## Saccharomyces cerevisiae Arginase (CAR1)

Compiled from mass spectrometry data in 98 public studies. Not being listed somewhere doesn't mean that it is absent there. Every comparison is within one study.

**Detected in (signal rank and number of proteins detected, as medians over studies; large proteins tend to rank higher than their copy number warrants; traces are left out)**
  meiotic cells; rank 240 of 2600 (1 study)
  cultured cells; rank 600 of 2900 (86 studies, middle half 400 to 830)
  colonies; rank 1000 of 2500 (1 study)

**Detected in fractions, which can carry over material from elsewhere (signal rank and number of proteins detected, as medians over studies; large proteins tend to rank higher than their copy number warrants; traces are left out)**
  cultured cells, soluble fraction; rank 370 of 1900 (2 studies, 280 to 450)
  cultured cells, nucleus; rank 540 of 3300 (1 study)
  cultured cells, cytosol; rank 570 of 2600 (1 study)
  cultured cells, mitochondria; rank 780 of 2800 (1 study)
  cultured cells, chromatin; rank 1200 of 4000 (1 study)

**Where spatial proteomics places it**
  cytosol; yeast cells

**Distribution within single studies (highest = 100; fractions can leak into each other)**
  fractions of cultured cells: whole 100, crude membranes 17, carbonate-washed membranes 13, ER membranes, Rtn1 immunoisolation 9
  fractions of cultured cells: 100 kDa filter retentate 100, 50 kDa filter retentate 82, 30 kDa filter retentate 11
  fractions of cultured cells: cytosol 100, 3,000 g pellet 24, 1,000 g pellet 21, 12,000 g pellet 19, down to 78,000 g pellet 1

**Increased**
  replicatively aged vs young cells, both in normal 2% dextrose, in whole-cell extracts of Saccharomyces cerevisiae cells sorted by replicative age: 3.7× (n=3)
  42 °C for 60 min vs 25 °C, Hsf1-depleted Msn2/4-deleted cells, in Saccharomyces cerevisiae cells: 9.2× (n=3)
  37 °C for 60 min vs 25 °C, Hsf1-depleted Msn2/4-deleted cells, in Saccharomyces cerevisiae cells: 16× (n=3)
  Hsf1 depletion with Msn2/Msn4 deletion vs wild type, at 37 °C for 60 min, in Saccharomyces cerevisiae cells: 7× (n=3)
  Hsf1 depletion with Msn2/Msn4 deletion vs wild type, at 42 °C for 60 min, in Saccharomyces cerevisiae cells: 1.7× (n=3); this study has 2 more such comparisons
  5 h vs 0 h in sporulation medium, in diploid SK1 budding yeast cells: 2.7× (n=3)
  10 h vs 0 h in sporulation medium, in diploid SK1 budding yeast cells: 2.9× (n=3)
  2 h glycerol at 37°C vs glucose, wild type, in Saccharomyces cerevisiae BY4741 cells: 1.7× (n=4)
  pho81 deletion vs wild type, both under phosphate starvation, in Saccharomyces cerevisiae W303-derived yeast cells: 2.3× (n=3)
  atg13 pho81 double deletion vs wild type, both under phosphate starvation, in Saccharomyces cerevisiae W303-derived yeast cells: 2.1× (n=3)
  desiccated and rehydrated soluble fraction vs total lysate, in clarified lysate of Saccharomyces cerevisiae BY4742 cells from log-phase culture: 2.3× (n=3)
  ethanol vs glucose as carbon source, wild type, in Saccharomyces cerevisiae cells: 2.8× (n=4)
  oleate vs glucose as carbon source, in whole cells of Saccharomyces cerevisiae strain BY4741: 1.5× (n=4)
  glucose starvation in SC medium for 20 h vs exponential growth in glucose medium, in haploid Saccharomyces cerevisiae cells grown in SCD medium: 1.8× (n=4)

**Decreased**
  0.45 mM H2O2 (15 min) vs untreated, monosome fraction, in sucrose gradient fractions of formaldehyde-crosslinked cytoplasmic extracts from Saccharomyces cerevisiae BY4741 cells: 2.5× (n=4)
  10 mM 3-AT (15 min) vs untreated, monosome fraction, in sucrose gradient fractions of formaldehyde-crosslinked cytoplasmic extracts from Saccharomyces cerevisiae BY4741 cells: 3.6× (n=4)
  spe1 deletion vs wild type, both under 6 h nitrogen starvation, in Saccharomyces cerevisiae BY4741 yeast cells: 3.2× (n=4)
  ubc4 deletion vs wild type, in exponentially growing Saccharomyces cerevisiae W303 cells in YEPD medium at 25 °C: 1.4× (n=3)
  tif51A-3 eIF5A mutant vs wild-type, both at 25°C, in Saccharomyces cerevisiae BY4741 cells grown in YPD: 1.8× (n=3)

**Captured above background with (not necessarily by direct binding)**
  His-Hsc82 pull-down vs untagged strain pull-down, in cobalt-affinity pull-downs from UV-irradiated Saccharomyces cerevisiae W303 cells: 3× (n=3)
  His-Hsp90-Bpa pull-down vs untagged strain pull-down, in cobalt-affinity pull-downs from UV-irradiated Saccharomyces cerevisiae W303 cells: 6.3× (n=3)

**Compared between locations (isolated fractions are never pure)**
  Elo3-isolated ER membranes vs whole cell lysate, in Saccharomyces cerevisiae cells expressing Elo3 bait grown in SCD complete medium: 3.2× lower (n=3)
  Rtn1-isolated ER membranes vs whole cell lysate, in Saccharomyces cerevisiae cells expressing Rtn1 bait grown in SCD complete medium: 3.1× lower (n=3)

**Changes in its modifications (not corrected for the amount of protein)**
  S80 phosphorylation (P00812): rapamycin for 1 h vs untreated, in npr1 deletion cells, in Saccharomyces cerevisiae cells grown in synthetic dextrose complete medium: 2× higher (n=3)
  S81 phosphorylation (P00812): nitrogen starvation vs exponential growth, wild type, in Saccharomyces cerevisiae wild-type cells grown in synthetic dextrose complete medium: 1.6× higher (n=6)
  T76 phosphorylation (P00812): rapamycin for 1 h vs untreated, in npr1 deletion cells, in Saccharomyces cerevisiae cells grown in synthetic dextrose complete medium: 2× higher (n=3)
  T77 phosphorylation (P00812): rapamycin for 1 h vs untreated, in npr1 deletion cells, in Saccharomyces cerevisiae cells grown in synthetic dextrose complete medium: 2× higher (n=3)